Title: Rv2005c Universal stress protein Rv2005c in Mycobacterium tuberculosis

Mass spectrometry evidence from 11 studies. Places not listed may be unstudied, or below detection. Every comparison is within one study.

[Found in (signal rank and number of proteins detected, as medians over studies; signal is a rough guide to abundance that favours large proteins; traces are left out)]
• cultured cells [no. 170 of 2000 (11 studies, middle half 64 to 340)]

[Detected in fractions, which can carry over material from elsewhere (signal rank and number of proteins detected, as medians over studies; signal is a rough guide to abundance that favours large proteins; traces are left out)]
• cultured cells, culture medium [no. 150 of 780 (1 study)]

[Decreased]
• Mycobacterium tuberculosis H37Ra cells grown in 7H9 medium with OADC; corramycin (0.125x MIC, 5 d) vs DMSO: 3.9× (n=4)
• cell lysate of Mycobacterium tuberculosis clinical isolate S169 cultures; acid stress pH 4.5 vs pH 6.5: 9.5× (n=3)